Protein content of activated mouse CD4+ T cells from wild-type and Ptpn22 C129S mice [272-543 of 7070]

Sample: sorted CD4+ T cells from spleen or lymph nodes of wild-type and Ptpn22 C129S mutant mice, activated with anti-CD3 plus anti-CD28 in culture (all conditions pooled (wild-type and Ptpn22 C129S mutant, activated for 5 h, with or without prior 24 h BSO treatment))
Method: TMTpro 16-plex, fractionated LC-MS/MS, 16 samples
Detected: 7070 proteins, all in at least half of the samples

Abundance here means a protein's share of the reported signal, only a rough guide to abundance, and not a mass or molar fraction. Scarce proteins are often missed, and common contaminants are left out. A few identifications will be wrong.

symbol	accession	protein	amount (%)
Kcnab2	P62482	Voltage-gated potassium channel subunit beta-2	0.065
Chchd3	Q9CRB9	MICOS complex subunit Mic19	0.065
Cct5	P80316	T-complex protein 1 subunit epsilon	0.065
Pnn	O35691	Pinin	0.065
Me2	Q99KE1	NAD-dependent malic enzyme, mitochondrial	0.065
Pyhin1/Ifi214	Q8BV49	Pyrin and HIN domain-containing protein 1	0.065
Arpc3	Q9JM76	Actin-related protein 2/3 complex subunit 3	0.065
Lsp1	P19973	Lymphocyte-specific protein 1	0.065
Hnrnpll	Q921F4	Heterogeneous nuclear ribonucleoprotein L-like	0.065
Tomm70	Q9CZW5	Mitochondrial import receptor subunit TOM70	0.064
Dnajb1	Q9QYJ3	DnaJ homolog subfamily B member 1	0.064
Smarca5	Q91ZW3	SWI/SNF-related matrix-associated actin-dependent regulator of chromatin subfamily A member 5	0.064
Lgals1	P16045	Galectin-1	0.064
Rdx	P26043	Radixin	0.064
Il16	O54824	Pro-interleukin-16	0.064
Ssrp1	Q08943	FACT complex subunit SSRP1	0.064
Ywhag	P61982	14-3-3 protein gamma	0.064
Gbp2	Q9Z0E6	Guanylate-binding protein 2	0.064
Dld	O08749	Dihydrolipoyl dehydrogenase, mitochondrial	0.063
Akap13	E9Q474		0.063
Tra2b	P62996	Transformer-2 protein homolog beta	0.063
Cct2	P80314	T-complex protein 1 subunit beta	0.063
Dkc1	Q9ESX5	H/ACA ribonucleoprotein complex subunit DKC1	0.063
Arglu1	Q3UL36	Arginine and glutamate-rich protein 1	0.062
Hcfc1	Q61191	Host cell factor 1	0.062
Psmc6	P62334	26S proteasome regulatory subunit 10B	0.062
Actn4	P57780	Alpha-actinin-4	0.062
Fkbp3	Q62446	Peptidyl-prolyl cis-trans isomerase FKBP3	0.062
Mcm4	P49717	DNA replication licensing factor MCM4	0.062
Pds5b	Q4VA53	Sister chromatid cohesion protein PDS5 homolog B	0.062
Rplp0	P14869	Large ribosomal subunit protein uL10	0.062
Rps14	P62264	Small ribosomal subunit protein uS11	0.062
Cox6c	Q9CPQ1	Cytochrome c oxidase subunit 6C	0.061
Acin1	Q9JIX8	Apoptotic chromatin condensation inducer in the nucleus	0.061
Fnbp1	Q80TY0	Formin-binding protein 1	0.061
Ccar2	Q8VDP4	Cell cycle and apoptosis regulator protein 2	0.061
Pfkp	Q9WUA3	ATP-dependent 6-phosphofructokinase, platelet type	0.061
Anxa5	P48036	Annexin A5	0.061
Rigi	Q6Q899	Antiviral innate immune response receptor RIG-I	0.06
Wdr1	O88342	WD repeat-containing protein 1	0.06
Arpc2	Q9CVB6	Actin-related protein 2/3 complex subunit 2	0.06
Cnn2	Q08093	Calponin-2	0.06
Rps18	P62270	Small ribosomal subunit protein uS13	0.06
Mcm5	P49718	DNA replication licensing factor MCM5	0.06
Tap1	P21958	Antigen peptide transporter 1	0.059
Cotl1	Q9CQI6	Coactosin-like protein	0.059
Rps11	P62281	Small ribosomal subunit protein uS17	0.059
Itpr3	P70227	Inositol 1,4,5-trisphosphate-gated calcium channel ITPR3	0.059
Suclg2	Q9Z2I8	Succinate--CoA ligase [GDP-forming] subunit beta, mitochondrial	0.059
Mtrex	Q9CZU3	Exosome RNA helicase MTR4	0.058
Sod2	P09671	Superoxide dismutase [Mn], mitochondrial	0.058
Prdx6	O08709	Peroxiredoxin-6	0.058
Copb2	O55029	Coatomer subunit beta'	0.058
Ppp1r12a	Q9DBR7	Protein phosphatase 1 regulatory subunit 12A	0.058
Nup210	Q9QY81	Nuclear pore membrane glycoprotein 210	0.058
Mecp2	Q9Z2D6	Methyl-CpG-binding protein 2	0.058
Gnai2	P08752	Guanine nucleotide-binding protein G(i) subunit alpha-2	0.058
Cct4	P80315	T-complex protein 1 subunit delta	0.058
Sdha	Q8K2B3	Succinate dehydrogenase [ubiquinone] flavoprotein subunit, mitochondrial	0.058
Sf1	Q64213	Splicing factor 1	0.057
Psmd1	Q3TXS7	26S proteasome non-ATPase regulatory subunit 1	0.057
Epx	P49290	Eosinophil peroxidase	0.057
Nfs1	Q9Z1J3	Cysteine desulfurase	0.057
Card11	Q8CIS0	Caspase recruitment domain-containing protein 11	0.057
Atp5f1b	P56480	ATP synthase F(1) complex catalytic subunit beta, mitochondrial	0.057
Prkacb	P68181	cAMP-dependent protein kinase catalytic subunit beta	0.057
Rps5	P97461	Small ribosomal subunit protein uS7	0.057
Zap70	P43404	Tyrosine-protein kinase ZAP-70	0.057
Fasn	P19096	Fatty acid synthase	0.056
Eif4g1	Q6NZJ6	Eukaryotic translation initiation factor 4 gamma 1	0.056
Rpl8	P62918	Large ribosomal subunit protein uL2	0.056
Cs	Q9CZU6	Citrate synthase, mitochondrial	0.056
Supt5h	O55201	Transcription elongation factor SPT5	0.056
Eftud2	O08810	116 kDa U5 small nuclear ribonucleoprotein component	0.056
Psmd2	Q8VDM4	26S proteasome non-ATPase regulatory subunit 2	0.056
Ap1b1	O35643	AP-1 complex subunit beta-1	0.056
Tcp1	P11983	T-complex protein 1 subunit alpha	0.056
Gcn1	E9PVA8	Stalled ribosome sensor GCN1	0.056
Acadm	P45952	Medium-chain specific acyl-CoA dehydrogenase, mitochondrial	0.056
Sart3	Q9JLI8	Spliceosome associated factor 3, U4/U6 recycling protein	0.056
Stat1	P42225	Signal transducer and activator of transcription 1	0.056
Fkbp4	P30416	Peptidyl-prolyl cis-trans isomerase FKBP4	0.056
Vasp	P70460	Vasodilator-stimulated phosphoprotein	0.056
Rbbp7	Q60973	Histone-binding protein RBBP7	0.056
Bcl9	Q9D219	B-cell CLL/lymphoma 9 protein	0.055
Dnaja1	P63037	DnaJ homolog subfamily A member 1	0.055
Myh4	Q5SX39	Myosin-4	0.055
Mdh2	P08249	Malate dehydrogenase, mitochondrial	0.055
Rpl10/Rpl10l	Q6ZWV3	Large ribosomal subunit protein uL16	0.054
Cct6a	P80317	T-complex protein 1 subunit zeta	0.054
Zc3h18	Q0P678	Zinc finger CCCH domain-containing protein 18	0.054
Eif4a3	Q91VC3	Eukaryotic initiation factor 4A-III	0.054
Atp5po	Q9DB20	ATP synthase peripheral stalk subunit OSCP, mitochondrial	0.054
Nup98	Q6PFD9	Nuclear pore complex protein Nup98-Nup96	0.054
Glg1	Q61543	Golgi apparatus protein 1	0.054
Vav1	P27870	Proto-oncogene vav	0.054
Luc7l3	Q5SUF2	Luc7-like protein 3	0.054
Nipbl	Q6KCD5	Nipped-B-like protein	0.053
Rrbp1	Q99PL5	Ribosome-binding protein 1	0.053
Rpl6	P47911	Large ribosomal subunit protein eL6	0.053
Dnaja2	Q9QYJ0	DnaJ homolog subfamily A member 2	0.053
Plrg1	Q922V4	Pleiotropic regulator 1	0.053
Srsf2	Q62093	Serine/arginine-rich splicing factor 2	0.053
Rock1	P70335	Rho-associated protein kinase 1	0.053
Hnrnpul1	Q8VDM6	Heterogeneous nuclear ribonucleoprotein U-like protein 1	0.053
Ywhaz	P63101	14-3-3 protein zeta/delta	0.053
Atp6v1a	P50516	V-type proton ATPase catalytic subunit A	0.053
Khsrp	Q3U0V1	Far upstream element-binding protein 2	0.053
Por	P37040	NADPH--cytochrome P450 reductase	0.052
Actr2	P61161	Actin-related protein 2	0.052
Parp3	Q3ULW8	Protein mono-ADP-ribosyltransferase PARP3	0.052
Prdx1	P35700	Peroxiredoxin-1	0.051
Ruvbl1	P60122	RuvB-like 1	0.051
Septin9	Q80UG5	Septin-9	0.051
Satb1	Q60611	DNA-binding protein SATB1	0.051
Inpp5d	Q9ES52	Phosphatidylinositol 3,4,5-trisphosphate 5-phosphatase 1	0.051
Nup205	B9EJ54	Nucleoporin 205	0.051
Dock11	A2AF47	Dedicator of cytokinesis protein 11	0.051
Idh3a	Q9D6R2	Isocitrate dehydrogenase [NAD] subunit alpha, mitochondrial	0.051
Acadl	P51174	Long-chain specific acyl-CoA dehydrogenase, mitochondrial	0.051
Copb1	Q9JIF7	Coatomer subunit beta	0.051
Xrn2	Q9DBR1	5'-3' exoribonuclease 2	0.051
Rpa1	Q8VEE4	Replication protein A 70 kDa DNA-binding subunit	0.051
Stk4	Q9JI11	Serine/threonine-protein kinase 4	0.051
Ogdh	Q60597	2-oxoglutarate dehydrogenase complex component E1	0.05
Usp7	Q6A4J8	Ubiquitin carboxyl-terminal hydrolase 7	0.05
Prpf6	Q91YR7	Pre-mRNA-processing factor 6	0.05
Rpl7	P14148	Large ribosomal subunit protein uL30	0.05
Aars1	Q8BGQ7	Alanine--tRNA ligase, cytoplasmic	0.05
Flnb	Q80X90	Filamin-B	0.05
Spcs2	Q9CYN2	Signal peptidase complex subunit 2	0.05
Sp100	O35892	Nuclear autoantigen Sp-100	0.05
Tpx2	A2APB8	Targeting protein for Xklp2	0.05
Adh5	P28474	Alcohol dehydrogenase class-3	0.05
Kif5b	Q61768	Kinesin-1 heavy chain	0.05
Slc25a12	Q8BH59	Electrogenic aspartate/glutamate antiporter SLC25A12, mitochondrial	0.05
Septin6	Q9R1T4	Septin-6	0.05
Rbm14	Q8C2Q3	RNA-binding protein 14	0.05
Elmo1	Q8BPU7	Engulfment and cell motility protein 1	0.05
Fubp1	Q91WJ8	Far upstream element-binding protein 1	0.05
Uba2	Q9Z1F9	SUMO-activating enzyme subunit 2	0.05
Naa15	Q80UM3	N-alpha-acetyltransferase 15, NatA auxiliary subunit	0.05
Ephx1	Q9D379	Epoxide hydrolase 1	0.05
Rpsa	P14206	Small ribosomal subunit protein uS2	0.05
Dlst	Q9D2G2	Dihydrolipoyllysine-residue succinyltransferase component of 2-oxoglutarate dehydrogenase complex, mitochondrial	0.05
Hnrnpab	Q99020	Heterogeneous nuclear ribonucleoprotein A/B	0.049
Prrc2c	Q3TLH4	Protein PRRC2C	0.049
Etfa	Q99LC5	Electron transfer flavoprotein subunit alpha, mitochondrial	0.049
Son	Q9QX47	Protein SON	0.049
Rbm22	Q8BHS3	Pre-mRNA-splicing factor RBM22	0.049
Ddx39a	Q8VDW0	ATP-dependent RNA helicase DDX39A	0.049
Chordc1	Q9D1P4	Cysteine and histidine-rich domain-containing protein 1	0.049
Trnt1	Q8K1J6	CCA tRNA nucleotidyltransferase 1, mitochondrial	0.049
Pgm2	Q7TSV4	Phosphopentomutase	0.049
Bin2	D3Z6Q9	Bridging integrator 2	0.049
Psmd3	P14685	26S proteasome non-ATPase regulatory subunit 3	0.049
Arhgdib	Q61599	Rho GDP-dissociation inhibitor 2	0.049
Arcn1	Q5XJY5	Coatomer subunit delta	0.048
Capzb	P47757	F-actin-capping protein subunit beta	0.048
Capn1	O35350	Calpain-1 catalytic subunit	0.048
Aldh9a1	Q9JLJ2	4-trimethylaminobutyraldehyde dehydrogenase	0.048
Msh2	P43247	DNA mismatch repair protein Msh2	0.048
Gdi2	Q61598	Rab GDP dissociation inhibitor beta	0.048
Acot13	Q9CQR4	Acyl-coenzyme A thioesterase 13	0.048
Oxct1	Q9D0K2	Succinyl-CoA:3-ketoacid coenzyme A transferase 1, mitochondrial	0.048
Rpl19	P84099	Large ribosomal subunit protein eL19	0.048
Sars1	P26638	Serine--tRNA ligase, cytoplasmic	0.048
Casp8	O89110	Caspase-8	0.048
Rpl30	P62889	Large ribosomal subunit protein eL30	0.048
Mcm6	P97311	DNA replication licensing factor MCM6	0.048
Gm20431	E9PY39	Predicted gene 20431	0.047
Sec62	Q8BU14	Translocation protein SEC62	0.047
Tmod3	Q9JHJ0	Tropomodulin-3	0.047
Mcm3	P25206	DNA replication licensing factor MCM3	0.047
Prpf31	Q8CCF0	U4/U6 small nuclear ribonucleoprotein Prp31	0.047
Bub3	Q9WVA3	Mitotic checkpoint protein BUB3	0.047
Rps6ka3	P18654	Ribosomal protein S6 kinase alpha-3	0.047
Chmp4b	Q9D8B3	Charged multivesicular body protein 4b	0.047
Atp2a2	O55143	Sarcoplasmic/endoplasmic reticulum calcium ATPase 2	0.047
Vdac3	Q60931	Non-selective voltage-gated ion channel VDAC3	0.047
Sub1	P11031	Activated RNA polymerase II transcriptional coactivator p15	0.047
Ppig	A2AR02	Peptidyl-prolyl cis-trans isomerase G	0.047
Atp5f1c	Q91VR2	ATP synthase F(1) complex subunit gamma, mitochondrial	0.046
Acly	Q91V92	ATP-citrate synthase	0.046
Ndufa10	Q99LC3	NADH dehydrogenase [ubiquinone] 1 alpha subcomplex subunit 10, mitochondrial	0.046
Ddx18	Q8K363	ATP-dependent RNA helicase DDX18	0.046
Uqcrfs1	Q9CR68	Cytochrome b-c1 complex subunit Rieske, mitochondrial	0.046
Znf207	Q9JMD0	BUB3-interacting and GLEBS motif-containing protein ZNF207	0.046
Coro1b	Q9WUM3	Coronin-1B	0.046
Clic1	Q9Z1Q5	Chloride intracellular channel protein 1	0.045
Yars1	Q91WQ3	Tyrosine--tRNA ligase, cytoplasmic	0.045
Chmp1b1	Q99LU0	Charged multivesicular body protein 1B1	0.045
Phb1	P67778	Prohibitin 1	0.045
Arpc5	Q9CPW4	Actin-related protein 2/3 complex subunit 5	0.045
Acadvl	P50544	Very long-chain specific acyl-CoA dehydrogenase, mitochondrial	0.045
Dnajc9	Q91WN1	DnaJ homolog subfamily C member 9	0.045
Pnp	P23492	Purine nucleoside phosphorylase	0.045
Rpl24	Q8BP67	Large ribosomal subunit protein eL24	0.045
Zc3h11a	Q6NZF1	Zinc finger CCCH domain-containing protein 11A	0.044
Rnf213	E9Q555	E3 ubiquitin-protein ligase RNF213	0.044
Ube2n	P61089	Ubiquitin-conjugating enzyme E2 N	0.044
Cad	B2RQC6	Multifunctional protein CAD	0.044
Snw1	Q9CSN1	SNW domain-containing protein 1	0.044
Fkbp5	Q64378	Peptidyl-prolyl cis-trans isomerase FKBP5	0.044
Sri	Q6P069	Sorcin	0.044
Nup155	Q99P88	Nuclear pore complex protein Nup155	0.044
Ran/Rasl2-9	P62827	GTP-binding nuclear protein Ran	0.044
Rps8	P62242	Small ribosomal subunit protein eS8	0.044
Dek	Q7TNV0	Protein DEK	0.044
Nop56	Q9D6Z1	Nucleolar protein 56	0.044
Ddx17	Q501J6	Probable ATP-dependent RNA helicase DDX17	0.043
Bzw1	Q9CQC6	eIF5-mimic protein 2	0.043
Rbm39	Q8VH51	RNA-binding protein 39	0.043
H2-L	P01897	H-2 class I histocompatibility antigen, L-D alpha chain	0.043
Gimap7	Q8R379	GTPase, IMAP family member 7	0.043
Rbm25	B2RY56	RNA-binding protein 25	0.043
Lrrc45	Q8CIM1	Leucine-rich repeat-containing protein 45	0.043
Eif3g	Q9Z1D1	Eukaryotic translation initiation factor 3 subunit G	0.043
Brix1	Q9DCA5	Ribosome biogenesis protein BRX1 homolog	0.043
Prpf4	Q9DAW6	U4/U6 small nuclear ribonucleoprotein Prp4	0.043
Tor1aip1	Q921T2	Torsin-1A-interacting protein 1	0.043
Mtco2	P00405	Cytochrome c oxidase subunit 2	0.043
Tes	P47226	Testin	0.043
Nup133	Q8R0G9	Nuclear pore complex protein Nup133	0.043
Thop1	Q8C1A5	Thimet oligopeptidase	0.043
Brd4	Q9ESU6	Bromodomain-containing protein 4	0.043
Crlf3	Q9Z2L7	Cytokine receptor-like factor 3	0.043
Rab11b/Rab11a	P46638	Ras-related protein Rab-11B	0.042
Prpf40a	Q9R1C7	Pre-mRNA-processing factor 40 homolog A	0.042
Lars1	Q8BMJ2	Leucine--tRNA ligase, cytoplasmic	0.042
Anxa7	Q07076	Annexin A7	0.042
Coro1c	Q9WUM4	Coronin-1C	0.042
Raly	Q64012	RNA-binding protein Raly	0.042
Mcm2	P97310	DNA replication licensing factor MCM2	0.042
Dnm2	P39054	Dynamin-2	0.042
Psme2	P97372	Proteasome activator complex subunit 2	0.041
Srp72	F8VQC1	Signal recognition particle subunit SRP72	0.041
Ddx1	Q91VR5	ATP-dependent RNA helicase DDX1	0.041
Nnt	Q61941	NAD(P) transhydrogenase, mitochondrial	0.041
Kpnb1	P70168	Importin subunit beta-1	0.041
Cat	P24270	Catalase	0.041
Pdha1	P35486	Pyruvate dehydrogenase E1 component subunit alpha, somatic form, mitochondrial	0.041
Rpl27a	P14115	Large ribosomal subunit protein uL15	0.041
Rasal3	Q8C2K5	RAS protein activator like-3	0.041
Fyb1	O35601	FYN-binding protein 1	0.041
Sh3kbp1	Q8R550	SH3 domain-containing kinase-binding protein 1	0.041
Snrpd2	P62317	Small nuclear ribonucleoprotein Sm D2	0.041
Nsf	P46460	Vesicle-fusing ATPase	0.04
Slc25a11	Q9CR62	Mitochondrial 2-oxoglutarate/malate carrier protein	0.04
Pygb	Q8CI94	Glycogen phosphorylase, brain form	0.04
Nherf1	P70441	Na(+)/H(+) exchange regulatory cofactor NHE-RF1	0.04
Adk	P55264	Adenosine kinase	0.04
Clip1	Q922J3	CAP-Gly domain-containing linker protein 1	0.04
Cbx3	P23198	Chromobox protein homolog 3	0.04
Gbp7	Q91Z40	Guanylate-binding protein 7	0.04
Hsph1	Q61699	Heat shock protein 105 kDa	0.04
Pdcd11	Q6NS46	Protein RRP5 homolog	0.04
Rad50	P70388	DNA repair protein RAD50	0.04
Ago2	Q8CJG0	Protein argonaute-2	0.04
Ppa1	Q9D819	Inorganic pyrophosphatase	0.04
Eef1d	P57776	Elongation factor 1-delta	0.04
H1-4	P43274	Histone H1.4	0.04
Mthfd1l	Q3V3R1	Monofunctional C1-tetrahydrofolate synthase, mitochondrial	0.039
Sf3a1	Q8K4Z5	Splicing factor 3A subunit 1	0.039
Atad3a	Q925I1	ATPase family AAA domain-containing protein 3A	0.039
Tufm	Q8BFR5	Elongation factor Tu, mitochondrial	0.039
H1-2	P15864	Histone H1.2	0.039
Gars1	Q9CZD3	Glycine--tRNA ligase	0.039
Ubr4	A2AN08	E3 ubiquitin-protein ligase UBR4	0.039
Nsun2	Q1HFZ0	RNA cytosine C(5)-methyltransferase NSUN2	0.039
Diaph1	O08808	Protein diaphanous homolog 1	0.039
Arhgap1	Q5FWK3	Rho GTPase-activating protein 1	0.039